# PRUNE2, Protein prune homolog 2, Homo sapiens

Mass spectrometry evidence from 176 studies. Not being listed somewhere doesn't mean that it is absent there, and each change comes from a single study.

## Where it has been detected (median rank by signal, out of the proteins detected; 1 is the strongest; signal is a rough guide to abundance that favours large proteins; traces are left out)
- MEL202 R625G-DEG cells; no. 350 of 7900 (1 study)
- VCaP cells; no. 980 of 6300 (2 studies, 380 to 1600)
- prostate tumor xenograft; no. 490 of 1500 (1 study)
- K029A cells; no. 1100 of 6600 (1 study)
- LNCaP cells; no. 930 of 5000 (8 studies, middle half 620 to 1700)
- temporal cortex; no. 1000 of 4800 (2 studies, 960 to 1100)
- UPMM2 cells; no. 930 of 3000 (1 study)
- colon submucosa/wall; no. 960 of 3000 (1 study)
- synovial fibroblasts; no. 1200 of 4100 (2 studies, 970 to 1400)
- myotubes; no. 1200 of 3700 (2 studies, 1000 to 1300)
- prefrontal cortex; no. 1900 of 8500 (1 study)
- GAMG cells; no. 1800 of 7000 (2 studies, 630 to 3000)
- white matter; no. 1800 of 6900 (1 study)
- pheochromocytoma cells; no. 1300 of 3600 (1 study)
- MNT-1 cells; no. 1700 of 5800 (2 studies, 1400 to 2100)
- A-498 cells; no. 2000 of 7400 (1 study)
- perirhinal cortex; no. 1600 of 4900 (1 study)
- premotor cortex; no. 1400 of 3700 (1 study)
- myoblasts; no. 1400 of 3400 (1 study)
- myoblasts (Homo sapiens with Zika virus); no. 1400 of 3300 (1 study)
- BT-549 cells; no. 1900 of 6100 (2 studies, 600 to 3200)
- pancreatic islets; no. 2100 of 6900 (1 study)
- cerebellum; no. 1600 of 3700 (5 studies, 680 to 2000)
- skeletal muscle myotubes; no. 1500 of 3300 (1 study)
- substantia nigra; no. 1900 of 5000 (2 studies, 1600 to 2300)
- midbrain organoids; no. 2300 of 6300 (1 study)
- KGN cells; no. 1900 of 4100 (3 studies, 1800 to 2200)
- kidney tubules; no. 2100 of 5000 (1 study)
- NB1 cells; no. 2700 of 8300 (2 studies, 100 to 5300)
- PC-3 cells; no. 2500 of 6900 (3 studies, 1900 to 2900)
- cerebral cortex; no. 2200 of 5500 (5 studies, 1700 to 2500)
- 1BR3-hTERT cells; no. 2700 of 7400 (1 study)
- kidney cortex; no. 2500 of 6200 (1 study)
- infrarenal aorta; no. 1600 of 2300 (1 study)
- olfactory bulb; no. 1900 of 3300 (1 study)
- hippocampus; no. 2100 of 4100 (1 study)
- motor cortex; no. 1900 of 3000 (1 study)
- femoral artery; no. 2100 of 3600 (1 study)
- kidney tubulointerstitium; no. 2900 of 6800 (1 study)
- kidney tubular epithelial cells; no. 3300 of 9200 (1 study)
- valve interstitial cells; no. 3000 of 7600 (1 study)
- brain; no. 2500 of 5100 (3 studies, 1300 to 2700)
- frontal cortex; no. 2100 of 3700 (3 studies, 1300 to 2100)
- placenta barrier model; no. 3000 of 7000 (1 study)
- LX-2 cells; no. 3100 of 7300 (2 studies, 2700 to 3400)
- synovial membrane; no. 3000 of 7000 (1 study)
- glioblastoma tumor; no. 2000 of 3100 (1 study)
- middle temporal gyrus; no. 2100 of 3200 (1 study)
- hCMEC/D3 cells; no. 2100 of 3200 (1 study)
- SaOS-2 cells; no. 3200 of 7000 (1 study)
- blood neutrophils; no. 2500 of 4200 (4 studies, 2200 to 2700)
- sperm; no. 3200 of 6800 (2 studies, 1700 to 4600)
- SK-MEL-239 cells; no. 2700 of 4700 (1 study)
- left atrium; no. 2900 of 5300 (1 study)
- occipital artery; no. 2600 of 4200 (1 study)
- thoracic aorta; no. 3300 of 6800 (1 study)
- coronary artery smooth muscle cells; no. 2500 of 3800 (1 study)
- brainstem; no. 2500 of 4000 (1 study)
- iPSC-derived astrocytes (Homo sapiens with JC polyomavirus); no. 3500 of 7600 (1 study)
- iPSC-derived astrocytes; no. 3200 of 6100 (2 studies, 2500 to 3900)
- parietal cortex; no. 2500 of 3700 (1 study)
- T-ALL cells; no. 3600 of 7500 (1 study)
- glioblastoma; no. 3800 of 8300 (2 studies, 2900 to 4600)
- WaGa cells (Homo sapiens with Merkel cell polyomavirus); no. 2600 of 4000 (1 study)
- high-grade glioma; no. 2800 of 4600 (1 study)
- osteoblasts; no. 3500 of 7100 (1 study)
- U251 cells; no. 3100 of 5400 (1 study)
- dermal fibroblasts; no. 3200 of 5700 (4 studies, 1900 to 3500)
- skin fibroblasts; no. 2600 of 3800 (3 studies, 630 to 3900)
- occipital cortex; no. 2700 of 3800 (1 study)
- astrocytes; no. 3300 of 5600 (1 study)
- NCI-H660 cells; no. 4300 of 9500 (1 study)
- D283 Med cells; no. 4400 of 9600 (1 study)
- temporal artery; no. 2900 of 4200 (1 study)
- pancreatic stroma; no. 3400 of 5300 (1 study)
- renal proximal tubular epithelial cells; no. 4100 of 7500 (1 study)
- ovarian tumor; no. 3800 of 6400 (1 study)
- skeletal muscle; no. 3400 of 5100 (1 study)
- cervical squamous cell carcinoma cells; no. 3800 of 6300 (1 study)
- hTERT RPE-1 cells; no. 4300 of 7800 (2 studies, 3900 to 4600)
- entorhinal cortex; no. 3400 of 4800 (1 study)
- astrocytes (Homo sapiens with Severe acute respiratory syndrome coronavirus 2); no. 3600 of 5600 (1 study)
- renal proximal tubular epithelial cells (Homo sapiens with BK polyomavirus); no. 4300 of 7500 (1 study)
- astrocytes (Homo sapiens with Human immunodeficiency virus 1 with Severe acute respiratory syndrome coronavirus 2); no. 3800 of 5600 (1 study)
- transplanted colon organoids; no. 4100 of 6700 (1 study)
- pancreatic neuroendocrine neoplasm; no. 4300 of 7000 (1 study)
- prostate cancer cells; no. 5100 of 9600 (1 study)
- colorectal tumor; no. 5200 of 10000 (1 study)
- osteosarcoma cells; no. 4400 of 7100 (1 study)
- foreskin fibroblasts; no. 4500 of 7200 (1 study)
- kidney; no. 4300 of 6400 (1 study)
- colon organoids; no. 4600 of 7500 (1 study)
- iPSC-derived neurons; no. 4700 of 7500 (2 studies, 4500 to 4900)
- hippocampal graft (Homo sapiens with Mus musculus); no. 4800 of 7600 (1 study)
- cholangiocytes; no. 4700 of 7500 (1 study)
- bone marrow mesenchymal stem cells; no. 4600 of 7100 (1 study)
- induced pluripotent stem cells; no. 4800 of 7600 (2 studies, 4500 to 5100)
- BE(2)-C cells; no. 4800 of 7400 (1 study)
- HEK293 cells; no. 5300 of 8900 (2 studies, 4700 to 5900)
- MEG-01 cells; no. 4800 of 7300 (2 studies, 4700 to 5000)
- IMR-90 cells; no. 5100 of 7500 (1 study)
- kidney endothelial cells; no. 5400 of 8500 (1 study)
- lung; no. 5600 of 8800 (1 study)
- COR-L24 cells; no. 5500 of 8500 (1 study)
- SU.86.86 cells; no. 5400 of 7900 (1 study)
- endothelial colony forming cells; no. 5700 of 8300 (1 study)
- PANC-1 cells; no. 5900 of 8600 (1 study)
- blood outgrowth endothelial cells; no. 5800 of 8300 (1 study)
- head and neck squamous cell carcinoma tumor; no. 6100 of 9200 (1 study)
- lung endothelial cells; no. 5800 of 8500 (1 study)
- Merkel cell carcinoma xenograft tumor (Homo sapiens with Mus musculus); no. 7300 of 11000 (1 study)

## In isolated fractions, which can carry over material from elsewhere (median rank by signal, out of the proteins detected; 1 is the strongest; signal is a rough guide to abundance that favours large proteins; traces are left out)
- myotubes, culture medium; no. 220 of 2500 (1 study)
- spinal cord, synaptoneurosomes; no. 1200 of 5500 (1 study)
- cerebral cortex, synaptoneurosomes; no. 1400 of 5400 (1 study)

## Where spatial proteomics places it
- nucleus (UniProt gives cytoplasm); NCI-H727 cells
- cytosol; SGBS preadipocytes

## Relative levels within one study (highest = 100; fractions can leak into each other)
- prostate cancer cell lines 100, central nervous system cancer cell lines 25, soft tissue cancer cell lines 19, skin cancer cell lines 13, down to endometrium cancer cell lines 5
- CAL-51 cells 100, HCC1143 cells 25, HCC1419 cells 20, MCF7 cells 19, down to MDA-MB-157 cells 14
- BT-549 cells 100, SUM185PE cells 12, MDA-MB-468 cells 12, HCC1937 cells 11, down to HCC2157 cells 7
- SEM cells 100, MOLT-13 cells 98, P12-ICHIKAWA cells 93, RPMI-8402 cells 66, down to CCRF-HSB-2 cells 6
- RPE1 cells 100, U2OS cells 12, HEK293T cells 6, HCT116 cells 5
- GAMG cells 100, LNCaP cells 91, A549 cells 3, HepG2 cells 2, down to Jurkat cells 1

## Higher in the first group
- human ASC/TERT1 adipose-derived mesenchymal stem cells carrying an empty vector; osteogenic induction for 14 days vs growth medium (day 0), mock control cells: 4.2x (n=3)
- human ASC/TERT1 adipose-derived mesenchymal stem cells carrying a control shRNA vector; osteogenic induction for 14 days vs growth medium (day 0), control shRNA cells: 2.9x (n=3)
- human BT-549 breast cancer cells vs human MCF-10A breast epithelial cells; BT-549 triple-negative breast cancer cells vs non-tumorigenic MCF-10A cells: 5.5x (n=9)
- primary human intrahepatic cholangiocytes grown in culture; 3 µM Compound X (18 h) vs DMSO vehicle: 1.6x (n=3)
- adipocytes differentiated in culture from stromal vascular fraction cells of human subcutaneous adipose tissue; rosiglitazone vs solvent control: 4.5x (n=7)
- human embryonic stem cell-derived skeletal muscle myotubes (GENEA016 line) differentiated in culture; follistatin vs untreated: 1.9x (n=3)
- proliferative early-passage human IMR90 lung fibroblasts; serum starvation (0.01% FBS, 1 day) vs complete medium: 3x (n=3)
- proliferative early-passage human IMR90 lung fibroblasts; hydrogen peroxide (2 h, lysed 24 h later) vs untreated: 2x (n=3)
- human hiPSC-derived Ngn2-induced neurons vs human hiPSCs; Ngn2-induced neurons (18 days) vs hiPSCs: 3.8x (n=2)
- day-12 induced neurons derived from human H9 embryonic stem cells; ATG12 knockout vs wild type: 1.4x (n=4)
- human H9 embryonic stem cell-derived induced neurons at day 20 of differentiation; ATG12 knockout vs wild type: 1.8x (n=4)
- human iPSC-derived cells carrying doxycycline-inducible NGN2, cultured feeder-free; day 7 of neuronal induction vs undifferentiated iPSCs: 2x (n=3)
- human iPSC-derived cells carrying doxycycline-inducible NGN2, cultured feeder-free; day 14 of neuronal induction vs undifferentiated iPSCs: 3.1x (n=3)
- human KOLF2.1J iPSCs differentiated into neurons in culture; day 21 of neuronal differentiation vs undifferentiated iPSCs: 1.9x (n=5)
- human KOLF2.1J iPSCs differentiated into neurons in culture; day 28 of neuronal differentiation vs undifferentiated iPSCs: 3x (n=5)
- human NGN3-inducible iPSC-derived neurons (NGN3m line) differentiated in culture; day 5 vs day 3 of doxycycline-induced NGN3 differentiation: quantified only in Day 5 (n=3)
- human Ff-I01 iPSCs differentiated into hepatocyte-like cells in 2D culture; day 7 of differentiation vs day 0 iPSCs: 3.4x (n=3)
- human Ff-I01 iPSCs differentiated into hepatocyte-like cells in 2D culture; day 9 of differentiation vs day 0 iPSCs: 6.8x (n=3)
- human Ff-I01 iPSCs differentiated into hepatocyte-like cells in 2D culture; day 11 of differentiation vs day 0 iPSCs: 11x (n=3)
- human Ff-I01 iPSCs differentiated into hepatocyte-like cells in 2D culture; day 13 of differentiation vs day 0 iPSCs: 16x (n=3); this study has 2 more such comparisons
- human K029A melanoma cells; pitavastatin (24 h) vs DMSO, in BRAF-inhibitor resistant cells: 1.5x (n=3)
- human KGN granulosa tumor cells; 50 µM forskolin (24 h) vs ethanol solvent control: 1.7x (n=3)
- immortalized human KM155C25 skeletal muscle satellite cells; differentiation day 2 (48 h) vs proliferating myoblasts (day -1): 1.6x (n=3)
- immortalized human KM155C25 skeletal muscle satellite cells; differentiation day 3 (72 h) vs proliferating myoblasts (day -1): 2.3x (n=3)
- immortalized human KM155C25 skeletal muscle satellite cells; differentiation day 4 (96 h) vs proliferating myoblasts (day -1): 2.6x (n=3)
- human MM.1S multiple myeloma cells; E14 (1 µM, 18 h) vs DMSO: 1.5x (n=4)
- human MP41 uveal melanoma cells expressing Cas9 with a doxycycline-inducible CDS2 sgRNA; doxycycline-induced CDS2 knockout vs DMSO vehicle: 1.4x (n=3)
- human NB1 neuroblastoma cells; ALKAL2 (24 h) vs untreated: 1.6x (n=2)
- human OMM2.5 uveal melanoma cells expressing Cas9 with a doxycycline-inducible CDS2 sgRNA; doxycycline-induced CDS2 knockout vs DMSO vehicle: 1.9x (n=3)
- human ReNcell neural stem cells differentiated into neurons; day 3 vs day 0 of neuronal induction, 2D culture: 3x (n=2)
- human ReNcell neural stem cells differentiated into neurons; day 8 vs day 0 of neuronal induction, 2D culture: 3.9x (n=2)
- human ReNcell neural stem cells differentiated into neurons; day 18 vs day 0 of neuronal induction, 2D culture: 2.7x (n=2)
- human RPE1 cells arrested in G1 with palbociclib; palbociclib 6 days vs 2 days: 1.7x (n=3)
- human RPE1 cells arrested in G1 with palbociclib; palbociclib alone (enlarged) vs palbociclib plus Torin1 for 6 days: 1.5x (n=3)
- human RPE1 cells arrested in G1 with palbociclib; enlarged cells vs contact-inhibited cells, both in palbociclib for 6 days: 1.6x (n=3)
- human SW1222 colorectal cancer cells; hypoxia vs normoxia, both at pH 7.4: 2.3x (n=3)
- human U251 glioblastoma cells; 1 µM L41 (72 h) vs untreated: 1.7x (n=3)
- human U251 glioblastoma cells; 10 µM L41 (72 h) vs untreated: 2x (n=3)
- human WI-38 fibroblast cells; aging vs control: 9.5x

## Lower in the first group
- human 22Rv1 prostate cancer cells vs human RWPE-1 benign prostate epithelial cells; 22Rv1 prostate cancer cells vs benign RWPE-1 cells, both in MEM: 3.3x (n=3)
- primary human brain astrocytes cultured from healthy cortical tissue; SARS-CoV-2 infection vs mock: 1.3x (n=3)
- primary human brain astrocytes cultured from healthy cortical tissue; HIV-1 and SARS-CoV-2 co-infection vs mock: 1.5x (n=3)
- CT5-3hTERT cancer-associated fibroblast spheroids; luminespib vs DMSO: 2x (n=3)
- embryoid bodies differentiated from human hi12 iPSCs vs human hi12 induced pluripotent stem cells; embryoid bodies vs iPSCs: 1.9x (n=3)
- embryoid bodies differentiated from human H9 embryonic stem cells vs human H9 embryonic stem cells; embryoid body differentiation vs undifferentiated stem cells: 1.6x (n=3)
- embryoid bodies differentiated from human HS980 embryonic stem cells vs human HS980 embryonic stem cells; embryoid body differentiation vs undifferentiated stem cells: 1.3x (n=3)
- laser-microdissected epithelial cells from human fallopian tube lesions and high-grade serous carcinoma; invasive carcinoma vs FOXJ1-negative epithelium: 1.6x (n=6)
- human gingival fibroblasts cultured in vitro; HSV-1 infection 36 h vs 0 h: 1.5x (n=3)
- human gingival fibroblasts cultured in vitro; HSV-1 infection 48 h vs 0 h: 1.6x (n=3)
- human gingival fibroblasts cultured in vitro; HSV-1 infection 72 h vs 0 h: 2x (n=3)
- H9 human embryonic stem cells differentiating into induced neurons by NGN2 induction; day 1 vs day 0 of neuronal differentiation: 1.6x (n=2)
- H9 human embryonic stem cells differentiating into induced neurons by NGN2 induction; day 2 vs day 0 of neuronal differentiation: 2.2x (n=2)
- H9 human embryonic stem cells differentiating into induced neurons by NGN2 induction; day 4 vs day 0 of neuronal differentiation: 8.8x (n=2)
- H9 human embryonic stem cells differentiating into induced neurons by NGN2 induction; day 6 vs day 0 of neuronal differentiation: 6x (n=2); this study has 4 more such comparisons
- human induced pluripotent stem cells 201B7 vs human dermal fibroblasts HDF1388 in culture; iPSC 201B7 vs parental dermal fibroblasts: 13x (n=3)
- human KOLF2.1J iPSCs differentiated into neurons in culture; day 7 of neuronal differentiation vs undifferentiated iPSCs: 2.4x (n=5)
- human KOLF2.1J iPSCs differentiated into neurons in culture; day 10 of neuronal differentiation vs undifferentiated iPSCs: 2.7x (n=5)
- human JMSU1 bladder cancer cells; erdafitinib-resistant vs parental: quantified only in parental (n=3)
- human K029A melanoma cells; chronic BRAF-inhibitor resistant vs parental, both DMSO-treated: 18x (n=3)
- human LNCaP prostate cancer cells grown in 2D culture; apalutamide-resistant vs parental: 2.6x (n=3)
- human LNCaP cells; compound T (48 h) vs DMSO: 1.9x (n=3)
- human LX-2 hepatic stellate cell line lysates; TGF-β1 vs untreated: 2.9x (n=6)
- human MCF7 breast cancer cells; long-term estrogen-deprived (LTED) vs parental, both serum-starved and unstimulated: quantified only in parental 0 min (n=3)
- human MCF7 breast cancer cells; tamoxifen-resistant (TAMR) vs parental, both serum-starved and unstimulated: quantified only in parental 0 min (n=3)
- human NB1 neuroblastoma cells; ALKAL2 with lorlatinib vs ALKAL2 alone, 24 h: 1.6x (n=2)
- human induced pluripotent stem cell-derived retinal pigment epithelium monolayers; 12 h after enzymatic dissociation vs undissociated monolayer: 2.3x (n=3)
- in vitro differentiated human SGBS adipocytes; rosiglitazone vs DMSO (8 days): 1.7x (n=3)
- in vitro differentiated human SGBS adipocytes; 10 µM TBBPA vs DMSO (8 days): 7.6x (n=4)
- in vitro differentiated human SGBS adipocytes; 10 µM TBBPS vs DMSO (8 days): 1.6x (n=4)
- in vitro differentiated human SGBS adipocytes; 10 µM TCBPA vs DMSO (8 days): 2.5x (n=4)
- in vitro differentiated human SGBS adipocytes; 10 µM TCBPS vs DMSO (8 days): 1.5x (n=4)
- human SK-N-BE2 neuroblastoma cells; VZV infection (22 h) vs uninfected: 1.7x (n=4)
- human U251 glioblastoma cells; 10 µM ALGERNON (72 h) vs untreated: 1.6x (n=3)
- human U251 glioblastoma cells carrying doxycycline-inducible shRNA; DYRK1A knockdown (doxycycline 72 h) vs same cells without doxycycline: 1.9x (n=3)

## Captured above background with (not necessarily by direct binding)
- RIME pull-downs from human LNCaP prostate cancer cells; ARNTL pull-down vs IgG, cells in FBS: 18x (n=4)
- RIME pull-downs from human LNCaP prostate cancer cells; ARNTL pull-down vs IgG, cells treated with enzalutamide for 48 h: 29x (n=4)

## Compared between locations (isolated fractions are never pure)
- guanidine-HCl extracts of thoracic aortic aneurysm tissue from patients; anion exchange early peak vs protein extract: 11x higher (n=3)
- guanidine-HCl extracts of thoracic aortic aneurysm tissue from patients; anion exchange late peak vs early peak: 7x lower (n=3)
- cortical brain tissue of healthy adult humans; isolated cerebral vessels vs bulk cortical tissue: 3.1x lower (n=4)
- Homo sapiens; fibroblast-like synoviocytes vs mesenchymal stromal cells: 83x higher (n=5)

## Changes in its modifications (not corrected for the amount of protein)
- S1723 phosphorylation (Q8WUY3): human cardiac myocytes (HCM) in culture; 10% serum (10 min) vs untreated: 2.9x higher (n=4)
- S1763 phosphorylation (Q8WUY3): differentiated human SGBS adipocytes at day 12; 2 µM rosiglitazone vs solvent control: quantified only in rosiglitazone (n=4)
- S1789 phosphorylation (Q8WUY3): human cardiac myocytes (HCM) in culture; 10% serum (10 min) vs untreated: 3.3x lower (n=4)
- S1789 phosphorylation (Q8WUY3): human ML-1 cells; 10% serum (10 min) vs untreated: 2.1x lower (n=4)
- S1803 phosphorylation (Q8WUY3): human RPE1 epithelial cells; DYRK1B-SFB overexpression (doxycycline, 36 h) vs DYRK1B control line: 1.7x higher (n=2)
- S1803 phosphorylation (Q8WUY3): human RPE-1 retinal pigment epithelial cells; kinase-dead DYRK1A(K188R)-SFB vs wild-type DYRK1A-SFB overexpression: 1.3x higher (n=4)
- S1833 phosphorylation (Q8WUY3): human RPE-1 retinal pigment epithelial cells; DYRK1A(WT)-SFB overexpression vs parental: 2.6x higher (n=4)
- S1842 phosphorylation (Q8WUY3): human RPE1 epithelial cells; DYRK1B-SFB overexpression (doxycycline, 36 h) vs DYRK1B control line: 4.8x higher (n=2)
- S1842 phosphorylation (Q8WUY3): human RPE-1 retinal pigment epithelial cells; DYRK1A(WT)-SFB overexpression vs parental: 9.6x higher (n=4)
- S1842 phosphorylation (Q8WUY3): human RPE-1 retinal pigment epithelial cells; kinase-dead DYRK1A(K188R)-SFB vs wild-type DYRK1A-SFB overexpression: 9.3x lower (n=4)
- S1842 phosphorylation (Q8WUY3): human U251 glioblastoma cells carrying doxycycline-inducible shRNA; DYRK1A knockdown (doxycycline 72 h) vs same cells without doxycycline: 1.8x lower (n=4)
- S2023 phosphorylation (Q8WUY3): human cardiac myocytes (HCM) in culture; 10% serum (10 min) vs untreated: 1.7x higher (n=4)
- S2099 and/or S2102 phosphorylation (Q8WUY3): differentiated human SGBS adipocytes at day 12; 2 µM rosiglitazone vs solvent control: 17x higher (n=4)
- S2102 phosphorylation (Q8WUY3): human U251 glioblastoma cells carrying doxycycline-inducible shRNA; DYRK1A knockdown (doxycycline 72 h) vs same cells without doxycycline: 1.8x lower (n=4)
- S2211 phosphorylation (Q8WUY3): human RPE-1 retinal pigment epithelial cells; DYRK1A(WT)-SFB overexpression vs parental: 2.1x higher (n=4)
- S2211 phosphorylation (Q8WUY3): human RPE-1 retinal pigment epithelial cells; kinase-dead DYRK1A(K188R)-SFB vs wild-type DYRK1A-SFB overexpression: 1.7x lower (n=4)
- S2211 phosphorylation (Q8WUY3): differentiated human SGBS adipocytes at day 12; 2 µM rosiglitazone vs solvent control: 5.1x higher (n=4)
- S2325 phosphorylation (Q8WUY3): human cardiac myocytes (HCM) in culture; 10% serum (10 min) vs untreated: 9.8x lower (n=4)
- S2698 phosphorylation (Q8WUY3): human cardiac myocytes (HCM) in culture; 10% serum (10 min) vs untreated: 11x higher (n=4)
- S2866 phosphorylation (Q8WUY3): human pluripotent stem cells differentiating into cerebral organoids; 4 days vs 0 min of differentiation: 1.6x higher (n=4)
- S2866 phosphorylation (Q8WUY3): human pluripotent stem cells differentiating into cerebral organoids; 8 days vs 0 min of differentiation: 1.7x higher (n=4)
- S2866 phosphorylation (Q8WUY3): human U251 glioblastoma cells; 10 µM L41 (72 h) vs untreated: 1.6x higher (n=4)
- S2866 phosphorylation (Q8WUY3): human U251 glioblastoma cells; 10 µM ALGERNON (72 h) vs untreated: 1.5x lower (n=4)
- S576 phosphorylation (Q8WUY3): human RPE1 epithelial cells; DYRK1B-SFB overexpression (doxycycline, 36 h) vs DYRK1B control line: 2.5x higher (n=2)
- S576 phosphorylation (Q8WUY3): human RPE-1 retinal pigment epithelial cells; DYRK1A(WT)-SFB overexpression vs parental: 3.7x higher (n=4)
- S576 phosphorylation (Q8WUY3): human RPE-1 retinal pigment epithelial cells; kinase-dead DYRK1A(K188R)-SFB vs wild-type DYRK1A-SFB overexpression: 3.4x lower (n=4)
- S576 phosphorylation (Q8WUY3): human pluripotent stem cells differentiating into cerebral organoids; 4 days vs 0 min of differentiation: 2x lower (n=4)
- S586 phosphorylation (Q8WUY3): human cardiac myocytes (HCM) in culture; 10% serum (10 min) vs untreated: 470x higher (n=4)
- S586 phosphorylation (Q8WUY3): human ML-1 cells; 10% serum (10 min) vs untreated: 650x higher (n=4)
- S586 phosphorylation (Q8WUY3): human RPE1 epithelial cells; DYRK1B-SFB overexpression (doxycycline, 36 h) vs DYRK1B control line: 2.1x higher (n=2)
- S586 phosphorylation (Q8WUY3): human RPE-1 retinal pigment epithelial cells; DYRK1A(WT)-SFB overexpression vs parental: 2.3x higher (n=4)
- S586 phosphorylation (Q8WUY3): human RPE-1 retinal pigment epithelial cells; kinase-dead DYRK1A(K188R)-SFB vs wild-type DYRK1A-SFB overexpression: 2.7x lower (n=4)
- S597 phosphorylation (Q8WUY3): human cardiac myocytes (HCM) in culture; 10% serum (10 min) vs untreated: 1.5x lower (n=4)
- S597 phosphorylation (Q8WUY3): human RPE-1 retinal pigment epithelial cells; DYRK1A(WT)-SFB overexpression vs parental: 2x higher (n=4)
- S597 phosphorylation (Q8WUY3): human RPE-1 retinal pigment epithelial cells; kinase-dead DYRK1A(K188R)-SFB vs wild-type DYRK1A-SFB overexpression: 2.2x lower (n=4)
- S597 phosphorylation (Q8WUY3): differentiated human SGBS adipocytes at day 12; 2 µM rosiglitazone vs solvent control: 22x higher (n=4)
- S597 phosphorylation (Q8WUY3): human U251 glioblastoma cells carrying doxycycline-inducible shRNA; DYRK1A knockdown (doxycycline 72 h) vs same cells without doxycycline: 1.7x lower (n=4)
- S699 phosphorylation (Q8WUY3): human cardiac myocytes (HCM) in culture; 10% serum (10 min) vs untreated: 1.9x higher (n=4)
- S699 phosphorylation (Q8WUY3): human ML-1 cells; 10% serum (10 min) vs untreated: 1.7x higher (n=4)
- S699 phosphorylation (Q8WUY3): human RPE1 epithelial cells; DYRK1B-SFB overexpression (doxycycline, 36 h) vs DYRK1B control line: 2.5x higher (n=2)
- S699 phosphorylation (Q8WUY3): human RPE-1 retinal pigment epithelial cells; DYRK1A(WT)-SFB overexpression vs parental: 2.4x higher (n=4)
- S699 phosphorylation (Q8WUY3): human RPE-1 retinal pigment epithelial cells; kinase-dead DYRK1A(K188R)-SFB vs wild-type DYRK1A-SFB overexpression: 2.3x lower (n=4)
- S699 phosphorylation (Q8WUY3): differentiated human SGBS adipocytes at day 12; 2 µM rosiglitazone vs solvent control: 7.8x higher (n=4)
- S699 phosphorylation (Q8WUY3): differentiated human SGBS adipocytes at day 12 vs human SGBS preadipocytes; differentiated adipocytes (solvent) vs preadipocytes: 8.5x higher (n=4)
- S701 phosphorylation (Q8WUY3): human RPE1 epithelial cells; DYRK1B-SFB overexpression (doxycycline, 36 h) vs DYRK1B control line: 1.6x lower (n=2)
- S707 phosphorylation (Q8WUY3): differentiated human SGBS adipocytes at day 12; 2 µM rosiglitazone vs solvent control: 11x higher (n=4)
- S707 phosphorylation (Q8WUY3): differentiated human SGBS adipocytes at day 12 vs human SGBS preadipocytes; differentiated adipocytes (solvent) vs preadipocytes: quantified only in solvent (n=4)
- S737 phosphorylation (Q8WUY3): human cardiac myocytes (HCM) in culture; 10% serum (10 min) vs untreated: 2.1x higher (n=4)
- S737 phosphorylation (Q8WUY3): human ML-1 cells; 10% serum (10 min) vs untreated: 3.2x higher (n=4)
- S737 phosphorylation (Q8WUY3): human pancreatic islets from an organ donor; GLP-1 (100 nM) vs buffer with 10 mM glucose: 2.3x higher (n=4)
- S748 phosphorylation (Q8WUY3): human BT-474 cells; 10% serum (10 min) vs untreated: 3.9x higher (n=4)
- S852 phosphorylation (Q8WUY3): human cardiac myocytes (HCM) in culture; 10% serum (10 min) vs untreated: 4.6x lower (n=4)
- S918 phosphorylation (Q8WUY3): human cardiac myocytes (HCM) in culture; 10% serum (10 min) vs untreated: 3x higher (n=4)
- T2331 phosphorylation (Q8WUY3): human cardiac myocytes (HCM) in culture; 10% serum (10 min) vs untreated: 1.7x higher (n=4)
- T2331 phosphorylation (Q8WUY3): human RPE1 epithelial cells; DYRK1B-SFB overexpression (doxycycline, 36 h) vs DYRK1B control line: 2.7x higher (n=2)
- T2331 phosphorylation (Q8WUY3): human RPE-1 retinal pigment epithelial cells; DYRK1A(WT)-SFB overexpression vs parental: 3.7x higher (n=4)
- T2331 phosphorylation (Q8WUY3): human RPE-1 retinal pigment epithelial cells; kinase-dead DYRK1A(K188R)-SFB vs wild-type DYRK1A-SFB overexpression: 2.6x lower (n=4)
- T2331 phosphorylation (Q8WUY3): differentiated human SGBS adipocytes at day 12; 2 µM rosiglitazone vs solvent control: 6.8x higher (n=4)
- T588 phosphorylation (Q8WUY3): human RPE1 epithelial cells; DYRK1B-SFB overexpression (doxycycline, 36 h) vs DYRK1B control line: 2.6x higher (n=2)